## CRABP1 Cellular retinoic acid-binding protein 1, Equus caballus [A0A9L0TEM4]

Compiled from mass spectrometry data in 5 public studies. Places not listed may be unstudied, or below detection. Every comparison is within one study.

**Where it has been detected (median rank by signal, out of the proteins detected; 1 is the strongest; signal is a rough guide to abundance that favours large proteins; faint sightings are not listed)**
* superficial digital flexor tendon [#310 of 4600 (1 study)]
* deep digital flexor tendon [#330 of 3900 (1 study)]
* common digital extensor tendon [#360 of 3800 (1 study)]
* dental pulp [#200 of 880 (1 study)]
* yolk sac fluid [#440 of 660 (1 study)]
* articular cartilage [#1500 of 3000 (1 study)]

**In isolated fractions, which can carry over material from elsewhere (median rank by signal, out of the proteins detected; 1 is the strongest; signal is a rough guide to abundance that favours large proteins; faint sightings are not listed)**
* superficial digital flexor tendon, fascicles [#46 of 230 (1 study)]